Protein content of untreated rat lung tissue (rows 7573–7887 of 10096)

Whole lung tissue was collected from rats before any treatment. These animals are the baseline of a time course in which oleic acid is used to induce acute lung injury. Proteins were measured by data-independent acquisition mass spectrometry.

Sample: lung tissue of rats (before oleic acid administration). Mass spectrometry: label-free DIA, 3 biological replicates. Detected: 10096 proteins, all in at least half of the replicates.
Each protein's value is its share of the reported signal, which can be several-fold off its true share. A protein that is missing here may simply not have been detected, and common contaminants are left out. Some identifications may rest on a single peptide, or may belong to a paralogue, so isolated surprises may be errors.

Foxf1 – Forkhead box F1  4.1 ppm
Bptf – Bromodomain PHD finger transcription factor  4.1 ppm
Steap2 – STEAP2 metalloreductase  4.1 ppm
Brpf1 – Bromodomain and PHD finger containing, 1  4.1 ppm
Polm – DNA-directed DNA/RNA polymerase mu  4.1 ppm
Larp1b – La ribonucleoprotein 1B  4.1 ppm
Zfp346 – Zinc finger protein 346  4.1 ppm
Dph5 – diphthine methyl ester synthase  4.1 ppm
Entr1 – Endosome-associated-trafficking regulator 1  4.1 ppm
Cavin4 – Caveolae-associated protein 4  4.1 ppm, seen in 2 of 3
Mgat4b – Alpha-1,3-mannosyl-glycoprotein 4-beta-N-acetylglucosaminyltransferase B  4 ppm
Lrwd1 – Leucine-rich repeat and WD repeat-containing protein 1  4 ppm
Slc20a2 – Sodium-dependent phosphate transporter 2  4 ppm
Dnajc24 – DnaJ heat shock protein family (Hsp40) member C24  4 ppm
Plekhd1 – Pleckstrin homology domain-containing family D member 1  4 ppm
Baz2a – Bromodomain adjacent to zinc finger domain, 2A  4 ppm
Mrps11 – Mitochondrial ribosomal protein S11  4 ppm
Miga2 – Mitoguardin 2  4 ppm
Mlh1 – DNA mismatch repair protein Mlh1  4 ppm
Dck – Deoxycytidine kinase  4 ppm
Slc35f6 – Solute carrier family 35 member F6  4 ppm
Ccn3 – CCN family member 3  4 ppm
Scara5 – Scavenger receptor class A member 5  4 ppm
Igfbp2 – Insulin-like growth factor-binding protein 2  4 ppm
Zdhhc6 – Palmitoyltransferase  4 ppm
Klhl24 – Kelch-like protein 24  4 ppm
Ecm2 – Extracellular matrix protein 2  4 ppm
Lyrm1 – LYR motif-containing protein 1  4 ppm
Gtf2h5 – General transcription and DNA repair factor IIH subunit TFB5  4 ppm
ENSRNOG00000064886 – Ig-like domain-containing protein  4 ppm
Iqca1 – IQ motif containing with AAA domain 1  4 ppm
Prg4 – Proteoglycan 4  4 ppm
Ccdc186 – Coiled-coil domain containing 186  4 ppm
Gfm2 – Ribosome-releasing factor 2, mitochondrial  4 ppm
Mmp17 – Matrix metallopeptidase 17  4 ppm
Serac1 – Protein SERAC1  4 ppm
Sh3bgrl3 – SH3 domain-binding glutamic acid-rich-like protein 3  4 ppm
Tceal1 – Transcription elongation factor A protein-like 1  4 ppm
RT1-S3 – RT1 class Ib, locus S3  4 ppm
Wipf2 – WAS/WASL interacting protein family, member 2  4 ppm
Adcy4 – Adenylate cyclase type 4  4 ppm
Prr12 – Proline rich 12  4 ppm
Cmc2 – COX assembly mitochondrial protein  4 ppm
Fam107b – Protein FAM107B  4 ppm
Lin37 – Lin-37 DREAM MuvB core complex component  4 ppm
RT1-CE16 – RT1 class I, locus CE16  4 ppm, seen in 2 of 3
Ntaq1 – Protein N-terminal glutamine amidohydrolase  4 ppm
Fam13c – Family with sequence similarity 13, member C  4 ppm
Odf2 – Outer dense fiber protein 2  4 ppm
Lrrk1 – non-specific serine/threonine protein kinase  4 ppm
Chit1 – chitinase  4 ppm
Cox18 – Cytochrome c oxidase assembly factor COX18  4 ppm
Chst15 – Carbohydrate sulfotransferase 15  4 ppm
B3gnt2 – Hexosyltransferase  3.9 ppm
Zdhhc8 – Palmitoyltransferase  3.9 ppm
Arl10 – ADP-ribosylation factor like GTPase 10  3.9 ppm
Foxo3 – Forkhead box O3  3.9 ppm
Cst7 – Cystatin F  3.9 ppm
Mkrn1 – RING-type E3 ubiquitin transferase  3.9 ppm
Masp1 – Mannan-binding lectin serine protease 1  3.9 ppm
Dhx40 – Probable ATP-dependent RNA helicase DHX40  3.9 ppm
Cactin – Splicing factor Cactin  3.9 ppm
Abca2 – ATP-binding cassette sub-family A member 2  3.9 ppm
R3hdm1 – R3H domain containing 1  3.9 ppm
Prorp – Mitochondrial ribonuclease P catalytic subunit  3.9 ppm
Cebpzos – CEBPZ opposite strand  3.9 ppm
Zbtb45 – Zinc finger and BTB domain containing 45  3.9 ppm
Stap1 – Signal transducing adaptor family member 1  3.9 ppm
Pus1 – Pseudouridylate synthase 1 homolog  3.9 ppm
Chd5 – Chromodomain-helicase-DNA-binding protein 5  3.9 ppm
Celsr1 – Cadherin, EGF LAG seven-pass G-type receptor 1  3.9 ppm
Atf2 – Cyclic AMP-dependent transcription factor ATF-2  3.9 ppm
Wdr75 – WD repeat domain 75  3.9 ppm
Dpcd – Protein DPCD  3.9 ppm
Hmg20a – High mobility group protein 20A  3.9 ppm
Atf7 – Cyclic AMP-dependent transcription factor ATF-7  3.9 ppm
Cacna2d2 – Voltage-dependent calcium channel subunit alpha-2/delta-2  3.9 ppm
Chrdl1 – Chordin-like protein 1  3.9 ppm
Mecp2 – Methyl-CpG-binding protein 2  3.9 ppm
ENSRNOG00000068353 – Transcription elongation factor SPT4  3.9 ppm
Pik3r2 – Phosphatidylinositol 3-kinase regulatory subunit beta  3.9 ppm
Ap5b1 – AP-5 complex subunit beta-1  3.9 ppm
Nol10 – Nucleolar protein 10  3.9 ppm
Xiap – E3 ubiquitin-protein ligase XIAP  3.9 ppm
Eif1ad – Probable RNA-binding protein EIF1AD  3.9 ppm
Alkbh8 – Alkylated DNA repair protein alkB homolog 8  3.9 ppm
S1pr3 – Sphingosine-1-phosphate receptor 3  3.9 ppm
Jmjd7 – Jumonji domain containing 7  3.9 ppm
Rcl1 – RNA terminal phosphate cyclase-like 1  3.9 ppm
Kansl1 – KAT8 regulatory NSL complex subunit 1  3.9 ppm
A0JPQ7 – Uncharacterized protein C19orf47 homolog  3.9 ppm
Psd4 – Pleckstrin and Sec7 domain containing 4  3.9 ppm
Zdhhc21 – Palmitoyltransferase  3.9 ppm
Tmem223 – Transmembrane protein 223  3.9 ppm
Phf6 – PHD finger protein 6  3.9 ppm
Ift80 – Intraflagellar transport protein 80 homolog  3.9 ppm
Spp2 – Secreted phosphoprotein 24  3.9 ppm
Wif1 – Wnt inhibitory factor 1  3.9 ppm
Nthl1 – Endonuclease III-like protein 1  3.9 ppm
Lysmd1 – LysM and putative peptidoglycan-binding domain-containing protein 1  3.9 ppm
Rrp1 – Ribosomal RNA processing 1  3.9 ppm
F7 – Coagulation factor VII  3.9 ppm
Trim13 – E3 ubiquitin-protein ligase TRIM13  3.9 ppm
Dnah7 – Dynein axonemal heavy chain 7  3.9 ppm
Dync2i2 – Dynein 2 intermediate chain 2  3.9 ppm
Bcor – BCL6 co-repressor  3.9 ppm
Csnk1g2 – Casein kinase I isoform gamma-2  3.9 ppm
Acvr1 – Activin receptor type-1  3.9 ppm
ENSRNOG00000064579 – Nucleic acid binding protein  3.8 ppm
Lmo4 – LIM domain only 4  3.8 ppm
Matn4 – Matrilin 4  3.8 ppm
Fcn1 – Ficolin-1  3.8 ppm
Abcb11 – Bile salt export pump  3.8 ppm
Hspb3 – Heat shock protein beta-3  3.8 ppm, seen in 2 of 3
Galnt3 – Polypeptide N-acetylgalactosaminyltransferase  3.8 ppm
Prim1 – DNA primase  3.8 ppm
Adamtsl4 – ADAMTS-like protein 4  3.8 ppm
Naa16 – N(alpha)-acetyltransferase 16, NatA auxiliary subunit  3.8 ppm
Tmc4 – Voltage-gated chloride channel TMC4  3.8 ppm
Nphp4 – Nephrocystin 4  3.8 ppm
Zmym5 – Zinc finger MYM-type containing 5  3.8 ppm
Ogg1 – N-glycosylase/DNA lyase  3.8 ppm
Sphkap – A-kinase anchor protein SPHKAP  3.8 ppm
Cep41 – Centrosomal protein of 41 kDa  3.8 ppm
St3gal4 – CMP-N-acetylneuraminate-beta-galactosamide-alpha-2,3-sialyltransferase 4  3.8 ppm
Mettl15 – Methyltransferase like 15  3.8 ppm
Q6P6G2 – Bombesin receptor-activated protein C6orf89 homolog  3.8 ppm
Ncoa7 – Nuclear receptor coactivator 7  3.8 ppm
Synpo2l – Synaptopodin 2-like  3.8 ppm, seen in 2 of 3
Gatb – Glutamyl-tRNA(Gln) amidotransferase subunit B, mitochondrial  3.8 ppm
Cpne7 – Copine-7  3.8 ppm
Hmces – Abasic site processing protein HMCES  3.8 ppm
Ncapg – Non-SMC condensin I complex, subunit G  3.8 ppm
Myh13 – Myosin heavy chain 13  3.8 ppm, seen in 2 of 3
Limk1 – LIM domain kinase 1  3.8 ppm
Sntg2 – Syntrophin, gamma 2  3.8 ppm
Reep4 – Receptor expression-enhancing protein 4  3.8 ppm
Adgrl4 – Adhesion G protein-coupled receptor L4  3.8 ppm
Sik2 – non-specific serine/threonine protein kinase  3.8 ppm
Gdpgp1 – GDP-D-glucose phosphorylase 1  3.8 ppm
Plekhh3 – Pleckstrin homology domain-containing family H member 3  3.8 ppm
St3gal5 – Lactosylceramide alpha-2,3-sialyltransferase  3.8 ppm
Alg13 – UDP-N-acetylglucosamine transferase subunit ALG13  3.8 ppm
Irf7 – Interferon regulatory factor 7  3.8 ppm
Selenow – Selenoprotein W  3.8 ppm
Tbc1d10c – TBC1 domain family, member 10C  3.8 ppm
Meox2 – Homeobox protein MOX-2  3.8 ppm
Psen2 – Presenilin-2  3.8 ppm
Ccdc85c – Coiled-coil domain containing 85C  3.8 ppm
Rtl8a – Protein LDOC1  3.8 ppm
Dph6 – Diphthine--ammonia ligase  3.8 ppm
Slc43a3 – Solute carrier family 43, member 3  3.8 ppm
Crispld2 – Cysteine-rich secretory protein LCCL domain containing 2  3.8 ppm
Vsig1 – V-set and immunoglobulin domain-containing protein 1  3.8 ppm
Parp2 – Poly (ADP-ribose) polymerase 2  3.8 ppm
Pola2 – DNA polymerase alpha subunit B  3.8 ppm
Cluap1 – Clusterin-associated protein 1  3.7 ppm
Rin1 – Ras and Rab interactor 1  3.7 ppm
Adck1 – AarF domain-containing protein kinase 1  3.7 ppm
Otub2 – ubiquitinyl hydrolase 1  3.7 ppm
Phlpp1 – PH domain leucine-rich repeat protein phosphatase 1  3.7 ppm
Proser1 – Proline and serine rich 1  3.7 ppm
Crtc2 – CREB-regulated transcription coactivator 2  3.7 ppm
Sema4a – Semaphorin 4A  3.7 ppm
Spred2 – Sprouty-related, EVH1 domain-containing protein 2  3.7 ppm
Ttc17 – Tetratricopeptide repeat protein 17  3.7 ppm
Scnn1g – Epithelial sodium channel subunit gamma  3.7 ppm
B9d1 – B9 domain-containing protein 1  3.7 ppm
Kdm6a – [histone H3]-trimethyl-L-lysine(27) demethylase  3.7 ppm
Kif6 – Kinesin-like protein  3.7 ppm
Cadm4 – Cell adhesion molecule 4  3.7 ppm
Gpr182 – G-protein coupled receptor 182  3.7 ppm
Slc26a2 – Sulfate transporter  3.7 ppm
Pwp2 – PWP2, small subunit processome component  3.7 ppm
Mrpl20 – Mitochondrial ribosomal protein L20  3.7 ppm
Grb14 – Growth factor receptor-bound protein 14  3.7 ppm
Knop1 – Lysine-rich nucleolar protein 1  3.7 ppm
Ctsf – Cathepsin F  3.7 ppm
Atg4a – Cysteine protease  3.7 ppm
Pde4a – 3',5'-cyclic-AMP phosphodiesterase 4A  3.7 ppm
Snrnp27 – U4/U6.U5 small nuclear ribonucleoprotein 27 kDa protein  3.7 ppm
Tent4b – Terminal nucleotidyltransferase 4B  3.7 ppm
Nsun5 – NOP2/Sun RNA methyltransferase 5  3.7 ppm
Cdh17 – Cadherin-17  3.7 ppm, seen in 2 of 3
Ttc3 – E3 ubiquitin-protein ligase TTC3  3.7 ppm
Sowahb – Sosondowah ankyrin repeat domain family member B  3.7 ppm
Meaf6 – Chromatin modification-related protein MEAF6  3.7 ppm
Traf5 – TNF receptor-associated factor  3.7 ppm
Fhip2b – FHF complex subunit HOOK interacting protein 2B  3.7 ppm
Utp6 – UTP6 small subunit processome component  3.7 ppm
Eef1akmt1 – EEF1A lysine methyltransferase 1  3.7 ppm
Malsu1 – Mitochondrial assembly of ribosomal large subunit 1  3.7 ppm
Pex12 – Peroxisome assembly protein 12  3.7 ppm
Daxx – Death domain-associated protein 6  3.7 ppm
Klhl25 – Kelch-like protein 25  3.7 ppm
Homer2 – Homer protein homolog 2  3.7 ppm
Depdc5 – DEP domain containing 5, GATOR1 subcomplex subunit  3.7 ppm
Med21 – Mediator of RNA polymerase II transcription subunit 21  3.7 ppm
Mbnl2 – Muscleblind-like protein 2  3.7 ppm
Sirt7 – NAD-dependent protein deacetylase sirtuin-7  3.7 ppm
Ebp – 3-beta-hydroxysteroid-Delta(8),Delta(7)-isomerase  3.7 ppm
Ercc6 – ERCC excision repair 6, chromatin remodeling factor  3.6 ppm
Pcdh18 – Protocadherin 18  3.6 ppm
Tyrobp – TYRO protein tyrosine kinase-binding protein  3.6 ppm
R3hdm2 – R3H domain containing 2  3.6 ppm
Odad4 – Outer dynein arm-docking complex subunit 4  3.6 ppm
Tm2d3 – TM2 domain-containing protein 3  3.6 ppm
P83121 – Urinary protein 3  3.6 ppm
Gad1 – Glutamate decarboxylase 1  3.6 ppm
Wdr90 – WD repeat domain 90  3.6 ppm
Cttnbp2 – Cortactin-binding protein 2  3.6 ppm
Ubald1 – UBA-like domain-containing protein 1  3.6 ppm
Pex7 – Peroxin-7  3.6 ppm
Rexo4 – RNA exonuclease 4  3.6 ppm
Evi5l – Ecotropic viral integration site 5-like  3.6 ppm
Mysm1 – Myb-like, SWIRM and MPN domain-containing protein 1  3.6 ppm
Met – Hepatocyte growth factor receptor  3.6 ppm
Q5M845 – UPF0462 protein C4orf33 homolog  3.6 ppm
Mrps2 – Mitochondrial ribosomal protein S2  3.6 ppm
Cep76 – Centrosomal protein of 76 kDa  3.6 ppm
Lhfpl2 – LHFPL tetraspan subfamily member 2  3.6 ppm
Pde8b – Phosphodiesterase  3.6 ppm
C5h1orf122 – Similar to human chromosome 1 open reading frame 122  3.6 ppm
Plekhm1 – Pleckstrin homology domain-containing family M member 1  3.6 ppm
Frem2 – FRAS1 related extracellular matrix 2  3.6 ppm
Cfap58 – Cilia and flagella associated protein 58  3.6 ppm
Ehmt1 – Euchromatic histone lysine methyltransferase 1  3.6 ppm
Lpl – Lipoprotein lipase  3.6 ppm
Gabpb2 – GA binding protein transcription factor subunit beta 2  3.6 ppm
Lrrc75a – Leucine rich repeat containing 75A  3.6 ppm
Gtpbp2 – GTP binding protein 2  3.6 ppm
Ak9 – Adenylate kinase 8  3.6 ppm
Sult5a1 – Sulfotransferase  3.6 ppm
Msantd2 – Myb/SANT DNA binding domain containing 2  3.6 ppm
Ppp1r16a – Protein phosphatase 1, regulatory subunit 16A  3.6 ppm
Cav3 – Caveolin-3  3.6 ppm
Gvin1 – GTPase, very large interferon inducible 1  3.6 ppm
Zfp318 – Zinc finger protein 318  3.6 ppm
Chl1 – Cell adhesion molecule L1-like  3.6 ppm
Bbs9 – Bardet-Biedl syndrome 9  3.6 ppm
Tmem161b – Transmembrane protein 161B  3.6 ppm
Tmem62 – Transmembrane protein 62  3.6 ppm
Osmr – Oncostatin-M-specific receptor subunit beta  3.6 ppm
Dtx3 – E3 ubiquitin-protein ligase  3.6 ppm
Ino80b – INO80 complex subunit B  3.6 ppm
Wdr89 – WD repeat-containing protein 89  3.6 ppm
Szt2 – SZT2 subunit of KICSTOR complex  3.6 ppm
Rnaseh1 – Ribonuclease H1  3.6 ppm
Clxn – Calaxin  3.5 ppm
Cd180 – CD180 molecule  3.5 ppm
Pigq – Phosphatidylinositol glycan anchor biosynthesis, class Q  3.5 ppm
Ofd1 – Ofd1 centriole and centriolar satellite protein  3.5 ppm
Rab44 – RAB44, member RAS oncogene family  3.5 ppm
Ppm1d – Protein phosphatase, Mg2+/Mn2+ dependent, 1D  3.5 ppm
C15h14orf93 – Similar to RIKEN cDNA 4931414P19  3.5 ppm
Qtrt1 – Queuine tRNA-ribosyltransferase catalytic subunit 1  3.5 ppm
Grb7 – Growth factor receptor-bound protein 7  3.5 ppm
Dstyk – Dual serine/threonine and tyrosine protein kinase  3.5 ppm
Satb2 – DNA-binding protein SATB  3.5 ppm
Slc16a10 – Monocarboxylate transporter 10  3.5 ppm
Rpl22l3 – Similar to ribosomal protein L22 like 1  3.5 ppm
Fbxo11 – F-box only protein 11  3.5 ppm
Micall2 – MICAL-like protein 2  3.5 ppm
Fam221a – Protein FAM221A  3.5 ppm
Tfcp2l1 – Transcription factor CP2-like 1  3.5 ppm
Spaca9 – Sperm acrosome-associated protein 9  3.5 ppm
Tmem39b – Transmembrane protein 39B  3.5 ppm
Sesn3 – Sestrin 3  3.5 ppm
Bet1l – BET1-like protein  3.5 ppm
Rusc2 – RUN and SH3 domain containing 2  3.5 ppm
Hace1 – E3 ubiquitin-protein ligase HACE1  3.5 ppm
Zbtb44 – Zinc finger and BTB domain-containing protein 44  3.5 ppm
Camk2b – Calcium/calmodulin-dependent protein kinase type II subunit beta  3.5 ppm
Gfpt2 – Glutamine--fructose-6-phosphate aminotransferase [isomerizing] 2  3.5 ppm
Anks3 – Ankyrin repeat and SAM domain-containing protein 3  3.5 ppm
Rnf130 – E3 ubiquitin-protein ligase RNF130  3.5 ppm
Kdm5c – [histone H3]-trimethyl-L-lysine(4) demethylase  3.5 ppm
Cyyr1 – Cysteine and tyrosine-rich protein 1  3.5 ppm
Hps3 – Hermansky-Pudlak syndrome 3 protein homolog  3.5 ppm
Gpr89b – G protein-coupled receptor 89B  3.5 ppm
Flad1 – FAD synthase  3.5 ppm
St3gal2 – CMP-N-acetylneuraminate-beta-galactosamide-alpha-2,3-sialyltransferase 2  3.5 ppm
Rnf216 – Ring finger protein 216  3.5 ppm
Gap43 – Neuromodulin  3.5 ppm, seen in 2 of 3
Ptpru – protein-tyrosine-phosphatase  3.5 ppm
Rp9 – RP9, pre-mRNA splicing factor  3.5 ppm
Pyroxd1 – Pyridine nucleotide-disulfide oxidoreductase domain-containing protein 1  3.5 ppm
Hpse – Heparanase  3.5 ppm
Mrps23 – Mitochondrial ribosomal protein S23  3.5 ppm
Prr14 – Proline rich 14  3.5 ppm
Spout1 – SPOUT domain containing methyltransferase 1  3.5 ppm
Gtf2e2 – Transcription initiation factor IIE subunit beta  3.5 ppm
Rasgrp3 – RAS guanyl releasing protein 3  3.5 ppm
Nfkbie – NFKB inhibitor epsilon  3.5 ppm
Ube2d2b – Ubiquitin-conjugating enzyme E2 D2B  3.5 ppm
AABR07034729.1 – Ig-like domain-containing protein  3.5 ppm
Ccdc13 – Coiled-coil domain containing 13  3.5 ppm
Robo1 – Roundabout homolog 1  3.5 ppm
Cfap251 – Cilia and flagella associated protein 251  3.5 ppm
Gpc6 – Glypican 6  3.4 ppm
Siglec5 – Sialic acid binding Ig-like lectin 5  3.4 ppm
Atp1b2 – Sodium/potassium-transporting ATPase subunit beta-2  3.4 ppm
Nol7 – Nucleolar protein 7  3.4 ppm
Folr2 – Folate receptor beta  3.4 ppm
Tmem164 – Transmembrane protein 164  3.4 ppm
Utp23 – UTP23, small subunit processome component  3.4 ppm
Ifnar1 – Interferon alpha and beta receptor subunit 1  3.4 ppm
Med20 – Mediator of RNA polymerase II transcription subunit 20  3.4 ppm
Klhdc3 – Kelch domain-containing protein 3  3.4 ppm
Sox13 – SRY-box transcription factor 13  3.4 ppm
Acd – Adrenocortical dysplasia protein homolog  3.4 ppm
Hhatl – Hedgehog acyltransferase-like  3.4 ppm, seen in 2 of 3
Mrps18c – Mitochondrial ribosomal protein S18C  3.4 ppm
Amigo2 – Amphoterin-induced protein 2  3.4 ppm
Pacc1 – Proton-activated chloride channel  3.4 ppm